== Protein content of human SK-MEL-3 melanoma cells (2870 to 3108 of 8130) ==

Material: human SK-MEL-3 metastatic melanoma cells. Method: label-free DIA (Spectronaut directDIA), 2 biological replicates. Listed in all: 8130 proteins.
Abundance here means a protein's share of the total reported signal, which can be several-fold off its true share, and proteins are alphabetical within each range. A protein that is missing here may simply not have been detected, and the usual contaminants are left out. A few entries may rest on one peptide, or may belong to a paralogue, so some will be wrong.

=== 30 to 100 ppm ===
Angio-associated migratory cell protein (AAMP) [Q13685]; ATP-binding cassette sub-family B member 6 (ABCB6) [Q9NP58]; Abl interactor 1 (ABI1) [Q8IZP0]; Abl interactor 2 (ABI2) [Q9NYB9]; Arf-GAP with coiled-coil, ANK repeat and PH domain-containing protein 2 (ACAP2) [Q15057]; Lysosomal acid phosphatase (ACP2) [P11117]; Alpha-adducin (ADD1) [P35611]; Arf-GAP with GTPase, ANK repeat and PH domain-containing protein 3 (AGAP3) [Q96P47]; Axin interactor, dorsalization-associated protein (AIDA) [Q96BJ3]; Dol-P-Man:Man(5)GlcNAc(2)-PP-Dol alpha-1,3-mannosyltransferase (ALG3) [Q92685]; Ankyrin-2 (ANK2) [Q01484]; AP-1 complex subunit sigma-2 (AP1S2) [P56377]; Gamma-secretase subunit APH-1A (APH1A) [Q96BI3]; DNA dC->dU-editing enzyme APOBEC-3C (APOBEC3C) [Q9NRW3]; DCC-interacting protein 13-alpha (APPL1) [Q9UKG1]; DCC-interacting protein 13-beta (APPL2) [Q8NEU8]; LisH domain-containing protein ARMC9 (ARMC9) [Q7Z3E5]; Ankyrin repeat and SOCS box protein 15 (ASB15) [Q8WXK1].
Atlastin-2 (ATL2) [Q8NHH9]; Serine-protein kinase ATM (ATM) [Q13315]; Endoplasmic reticulum transmembrane helix translocase (ATP13A1) [Q9HD20]; Calcium-transporting ATPase type 2C member 1 (ATP2C1) [P98194]; Beta-1,4-galactosyltransferase 7 (B4GALT7) [Q9UBV7]; Dehydrogenase/reductase SDR family member 6 (BDH2) [Q9BUT1]; Protein bicaudal D homolog 2 (BICD2) [Q8TD16]; Dual E2 ubiquitin-conjugating enzyme/E3 ubiquitin-protein ligase BIRC6 (BIRC6) [Q9NR09]; BRI3-binding protein (BRI3BP) [Q8WY22]; UPF0235 protein C15orf40 (C15orf40) [Q8WUR7]; Uncharacterized protein C1orf122 (C1orf122) [Q6ZSJ8]; UPF0598 protein C8orf82 (C8orf82) [Q6P1X6]; Coiled-coil domain-containing protein 86 (CCDC86) [Q9H6F5]; G1/S-specific cyclin-D1 (CCND1) [P24385]; Copper chaperone for superoxide dismutase (CCS) [O14618]; CD99 antigen (CD99) [P14209]; Parafibromin (CDC73) [Q6P1J9]; Cyclin-dependent kinase 7 (CDK7) [P50613].
Cyclin-dependent kinase 9 (CDK9) [P50750]; CGG triplet repeat-binding protein 1 (CGGBP1) [Q9UFW8]; Small ribosomal subunit protein mS37 (CHCHD1) [Q96BP2]; Citron Rho-interacting kinase (CIT) [O14578]; Coordinator of PRMT5 and differentiation stimulator (COPRS) [Q9NQ92]; 2-methoxy-6-polyprenyl-1,4-benzoquinol methylase, mitochondrial (COQ5) [Q5HYK3]; Cleavage and polyadenylation specificity factor subunit 1 (CPSF1) [Q10570]; Cleavage and polyadenylation specificity factor subunit 2 (CPSF2) [Q9P2I0]; Protein disulfide isomerase CRELD2 (CRELD2) [Q6UXH1]; Casein kinase I isoform alpha (CSNK1A1) [P48729]; Di-N-acetylchitobiase (CTBS) [Q01459]; CTD small phosphatase-like protein 2 (CTDSPL2) [Q05D32]; RNA polymerase-associated protein CTR9 homolog (CTR9) [Q6PD62]; Chymotrypsinogen B (CTRB1/CTRB2) [P17538]; Procathepsin L (CTSL) [P07711]; Protein CUSTOS (CUSTOS) [Q96C57]; Lanosterol 14-alpha demethylase (CYP51A1) [Q16850]; DDB1- and CUL4-associated factor 7 (DCAF7) [P61962].
Dynactin subunit 4 (DCTN4) [Q9UJW0]; Probable ATP-dependent RNA helicase DDX10 (DDX10) [Q13206]; Probable ATP-dependent RNA helicase DDX41 (DDX41) [Q9UJV9]; ATP-dependent RNA helicase DDX54 (DDX54) [Q8TDD1]; Peroxisomal 2,4-dienoyl-CoA reductase [(3E)-enoyl-CoA-producing] (DECR2) [Q9NUI1]; Dynein axonemal assembly factor 5 (DNAAF5) [Q86Y56]; DnaJ homolog subfamily C member 9 (DNAJC9) [Q8WXX5]; Dynein axonemal light chain 4 (DNAL4) [O96015]; 3-beta-hydroxysteroid-Delta(8),Delta(7)-isomerase (EBP) [Q15125]; Probable RNA-binding protein EIF1AD (EIF1AD) [Q8N9N8]; Very long chain fatty acid elongase 5 (ELOVL5) [Q9NYP7]; ER membrane protein complex subunit 4 (EMC4) [Q5J8M3]; Echinoderm microtubule-associated protein-like 3 (EML3) [Q32P44]; Epidermal growth factor receptor kinase substrate 8 (EPS8) [Q12929]; Exocyst complex component 2 (EXOC2) [Q96KP1]; Exocyst complex component 7 (EXOC7) [Q9UPT5]; FAS-associated factor 1 (FAF1) [Q9UNN5]; Peptidyl-prolyl cis-trans isomerase FKBP8 (FKBP8) [Q14318].
N-acetylgalactosamine-6-sulfatase (GALNS) [P34059]; Golgi-specific brefeldin A-resistance guanine nucleotide exchange factor 1 (GBF1) [Q92538]; GDP-L-fucose synthase (GFUS) [Q13630]; Glutathione hydrolase 7 (GGT7) [Q9UJ14]; Guanine nucleotide-binding protein G(I)/G(S)/G(O) subunit gamma-2 (GNG2) [P59768]; Nucleolar GTP-binding protein 2 (GNL2) [Q13823]; Golgi integral membrane protein 4 (GOLIM4) [O00461]; Phospholipid hydroperoxide glutathione peroxidase GPX4 (GPX4) [P36969]; Gasdermin-D (GSDMD) [P57764]; Glycogen synthase kinase-3 beta (GSK3B) [P49841]; Glycogen [starch] synthase, muscle (GYS1) [P13807]; HBS1-like protein (HBS1L) [Q9Y450]; Protein Hikeshi (HIKESHI) [Q53FT3]; High mobility group protein 20A (HMG20A) [Q9NP66]; Hsp70-binding protein 1 (HSPBP1) [Q9NZL4]; Interferon-induced protein with tetratricopeptide repeats 2 (IFIT2) [P09913]; 2-hydroxyacyl-CoA lyase 2 (ILVBL) [A1L0T0]; U3 small nucleolar ribonucleoprotein protein IMP4 (IMP4) [Q96G21].
Inositol polyphosphate 1-phosphatase (INPP1) [P49441]; Phosphatidylinositol 3,4,5-trisphosphate 5-phosphatase 2 (INPPL1) [O15357]; Integrator complex subunit 13 (INTS13) [Q9NVM9]; Isochorismatase domain-containing protein 1 (ISOC1) [Q96CN7]; IST1 homolog (IST1) [P53990]; Integral membrane protein 2B (ITM2B) [Q9Y287]; Lysine-specific histone demethylase 2 (KDM1B) [Q8NB78]; 3-ketodihydrosphingosine reductase (KDSR) [Q06136]; Alpha-ketoglutarate dehydrogenase component 4 (KGD4) [P82909]; KRR1 small subunit processome component homolog (KRR1) [Q13601]; Delta(14)-sterol reductase LBR (LBR) [Q14739]; Legumain (LGMN) [Q99538]; DNA ligase 3 (LIG3) [P49916]; LIM domain-containing protein 2 (LIMD2) [Q9BT23]; Leucine-rich repeat and calponin homology domain-containing protein 1 (LRCH1) [Q9Y2L9]; Prolow-density lipoprotein receptor-related protein 1 (LRP1) [Q07954]; U6 snRNA-associated Sm-like protein LSm1 (LSM1) [O15116]; Protein LSM14 homolog A (LSM14A) [Q8ND56].
Microtubule-actin cross-linking factor 1, isoforms 1/2/3/4/5 (MACF1) [Q9UPN3]; Core histone macro-H2A.2 (MACROH2A2) [Q9P0M6]; Mitotic spindle assembly checkpoint protein MAD2A (MAD2L1) [Q13257]; Lysosomal alpha-mannosidase (MAN2B1) [O00754]; Microtubule-associated protein RP/EB family member 2 (MAPRE2) [Q15555]; Membrane-bound acylglycerophosphatidylinositol O-acyltransferase MBOAT7 (MBOAT7) [Q96N66]; Mitochondrial ribosome and complex I assembly factor AltMIEF1 (MIEF1) [L0R8F8]; Mitochondrial intermediate peptidase (MIPEP) [Q99797]; Protein MIX23 (MIX23) [Q4VC31]; Myeloid leukemia factor 2 (MLF2) [Q15773]; Molybdenum cofactor sulfurase (MOCOS) [Q96EN8]; Mortality factor 4-like protein 1 (MORF4L1) [Q9UBU8]; U3 small nucleolar ribonucleoprotein protein MPP10 (MPHOSPH10) [O00566]; Mannose-6-phosphate isomerase (MPI) [P34949]; Large ribosomal subunit protein uL10m (MRPL10) [Q7Z7H8]; Large ribosomal subunit protein bL20m (MRPL20) [Q9BYC9]; Large ribosomal subunit protein uL3m (MRPL3) [P09001]; Large ribosomal subunit protein mL65 (MRPS30) [Q9NP92].
Translation initiation factor IF-2, mitochondrial (MTIF2) [P46199]; Diphosphomevalonate decarboxylase (MVD) [P53602]; Alpha-N-acetylglucosaminidase (NAGLU) [P54802]; NEDD4 family-interacting protein 1 (NDFIP1) [Q9BT67]; NIF3-like protein 1 (NIF3L1) [Q9GZT8]; Deaminated glutathione amidase (NIT1) [Q86X76]; Nucleolar complex protein 4 homolog (NOC4L) [Q9BVI4]; Ribosome biogenesis protein NOP53 (NOP53) [Q9NZM5]; Oxysterol-binding protein-related protein 8 (OSBPL8) [Q9BZF1]; Mitochondrial inner membrane protein OXA1L (OXA1L) [Q15070]; Proteasomal ATPase-associated factor 1 (PAAF1) [Q9BRP4]; Phosphofurin acidic cluster sorting protein 1 (PACS1) [Q6VY07]; RNA polymerase II-associated factor 1 homolog (PAF1) [Q8N7H5]; 4'-phosphopantetheine phosphatase (PANK4) [Q9NVE7]; Peptide deformylase, mitochondrial (PDF) [Q9HBH1]; PDZ and LIM domain protein 1 (PDLIM1) [O00151]; Sister chromatid cohesion protein PDS5 homolog B (PDS5B) [Q9NTI5]; Peptidyl-prolyl cis-trans isomerase NIMA-interacting 1 (PIN1) [Q13526].
Type 2 phosphatidylinositol 4,5-bisphosphate 4-phosphatase (PIP4P2) [Q8N4L2]; Pleckstrin homology domain-containing family A member 5 (PLEKHA5) [Q9HAU0]; Pleckstrin homology domain-containing family O member 2 (PLEKHO2) [Q8TD55]; DNA-directed RNA polymerase I subunit RPA34 (POLR1G) [O15446]; DNA-directed RNA polymerase II subunit RPB1 (POLR2A) [P24928]; DNA-directed RNA polymerase III subunit RPC6 (POLR3F) [Q9H1D9]; Liprin-beta-1 (PPFIBP1) [Q86W92]; Phostensin (PPP1R18) [Q6NYC8]; Serine/threonine-protein phosphatase 2A 56 kDa regulatory subunit epsilon isoform (PPP2R5E) [Q16537]; 5'-AMP-activated protein kinase catalytic subunit alpha-1 (PRKAA1) [Q13131]; 5'-AMP-activated protein kinase subunit gamma-1 (PRKAG1) [P54619]; cAMP-dependent protein kinase type I-beta regulatory subunit (PRKAR1B) [P31321]; Protein arginine N-methyltransferase 3 (PRMT3) [O60678]; U4/U6 small nuclear ribonucleoprotein Prp3 (PRPF3) [O43395]; Proteasome subunit beta type-9 (PSMB9) [P28065]; Proteasome assembly chaperone 2 (PSMG2) [Q969U7]; Prostaglandin E synthase 2 (PTGES2) [Q9H7Z7]; Prostaglandin reductase 3 (PTGR3) [Q8N4Q0].
Tyrosine-protein phosphatase non-receptor type 12 (PTPN12) [Q05209]; Pseudouridylate synthase 1 homolog (PUS1) [Q9Y606]; Pyrroline-5-carboxylate reductase 3 (PYCR3) [Q53H96]; Ras-related protein Rab-23 (RAB23) [Q9ULC3]; Ras-related protein Rab-3A (RAB3A) [P20336]; Ras-related protein Rab-4A (RAB4A) [P20338]; Ankycorbin (RAI14) [Q9P0K7]; Ras association domain-containing protein 1 (RASSF1) [Q9NS23]; RNA binding protein fox-1 homolog 2 (RBFOX2) [O43251]; RNA-binding motif, single-stranded-interacting protein 3 (RBMS3) [Q6XE24]; All-trans-retinol 13,14-reductase (RETSAT) [Q6NUM9]; Replication factor C subunit 5 (RFC5) [P40937]; Mitochondrial Rho GTPase 1 (RHOT1) [Q8IXI2]; E3 ubiquitin-protein ligase RNF25 (RNF25) [Q96BH1]; Protein XRP2 (RP2) [O75695]; Ribonucleoside-diphosphate reductase subunit M2 B (RRM2B) [Q7LG56]; Replication termination factor 2 (RTF2) [Q9BY42]; Reticulon-3 (RTN3) [O95197].
Sterile alpha motif domain-containing protein 9 (SAMD9) [Q5K651]; Sec1 family domain-containing protein 1 (SCFD1) [Q8WVM8]; Protein SCO2 homolog, mitochondrial (SCO2) [O43819]; Succinate dehydrogenase cytochrome b560 subunit, mitochondrial (SDHC) [Q99643]; Nucleoporin SEH1 (SEH1L) [Q96EE3]; Selenide, water dikinase 1 (SEPHS1) [P49903]; Serine incorporator 1 (SERINC1) [Q9NRX5]; Serpin B8 (SERPINB8) [P50452]; Vesicle transport protein SFT2B (SFT2D2) [O95562]; Delta-sarcoglycan (SGCD) [Q92629]; SH3 domain-binding protein 1 (SH3BP1) [Q9Y3L3]; Shiftless antiviral inhibitor of ribosomal frameshifting protein (SHFL) [Q9NUL5]; Sedoheptulokinase (SHPK) [Q9UHJ6]; Choline transporter-like protein 1 (SLC44A1) [Q8WWI5]; Mothers against decapentaplegic homolog 3 (SMAD3) [P84022]; Structural maintenance of chromosomes protein 2 (SMC2) [O95347]; Sorting nexin-30 (SNX30) [Q5VWJ9]; Protein SON (SON) [P18583].
28S rRNA (uridine-N(3))-methyltransferase (SPOUT1) [Q5T280]; S1 RNA-binding domain-containing protein 1 (SRBD1) [Q8N5C6]; Proto-oncogene tyrosine-protein kinase Src (SRC) [P12931]; Signal recognition particle receptor subunit alpha (SRPRA) [P08240]; STE20/SPS1-related proline-alanine-rich protein kinase (STK39) [Q9UEW8]; Syntaxin-16 (STX16) [O14662]; Syntaxin-binding protein 3 (STXBP3) [O00186]; SURP and G-patch domain-containing protein 2 (SUGP2) [Q8IX01]; Transgelin-3 (TAGLN3) [Q9UI15]; Protein THEM6 (THEM6) [Q8WUY1]; tRNA (guanine(6)-N(2))-methyltransferase THUMP3 (THUMPD3) [Q9BV44]; Transmembrane emp24 domain-containing protein 1 (TMED1) [Q13445]; Transmembrane protein 245 (TMEM245) [Q9H330]; Transmembrane protein 41A (TMEM41A) [Q96HV5]; Thioredoxin-related transmembrane protein 2 (TMX2) [Q9Y320]; TOM1-like protein 2 (TOM1L2) [Q6ZVM7]; DNA topoisomerase 2-beta (TOP2B) [Q02880]; Quinone oxidoreductase PIG3 (TP53I3) [Q53FA7].
Telomerase RNA component interacting RNase (TRIR) [Q9BQ61]; Golgi apparatus membrane protein TVP23 homolog C (TVP23C/TVP23B) [Q96ET8]; Ubiquitin-conjugating enzyme E2 C (UBE2C) [O00762]; Ubiquitin-conjugating enzyme E2 T (UBE2T) [Q9NPD8]; Ubiquitin-protein ligase E3A (UBE3A) [Q05086]; Ubiquitin conjugation factor E4 A (UBE4A) [Q14139]; UBX domain-containing protein 4 (UBXN4) [Q92575]; Ubiquitin-fold modifier-conjugating enzyme 1 (UFC1) [Q9Y3C8]; Serine/threonine-protein kinase ULK1 (ULK1) [O75385]; Uracil-DNA glycosylase (UNG) [P13051]; U3 small nucleolar RNA-associated protein 18 homolog (UTP18) [Q9Y5J1]; Neurosecretory protein VGF (VGF) [O15240]; Vacuolar protein sorting-associated protein 18 homolog (VPS18) [Q9P253]; Vacuolar protein sorting-associated protein 51 homolog (VPS51) [Q9UID3]; WASH complex subunit 3 (WASHC3) [Q9Y3C0]; pre-mRNA 3' end processing protein WDR33 (WDR33) [Q9C0J8]; WD repeat-containing protein 81 (WDR81) [Q562E7]; Serine/threonine-protein kinase WNK1 (WNK1) [Q9H4A3].
Exportin-4 (XPO4) [Q9C0E2]; Protein YIPF5 (YIPF5) [Q969M3]; YTH domain-containing family protein 2 (YTHDF2) [Q9Y5A9]; Zinc finger CCCH domain-containing protein 14 (ZC3H14) [Q6PJT7]; Zinc finger protein 428 (ZNF428) [Q96B54].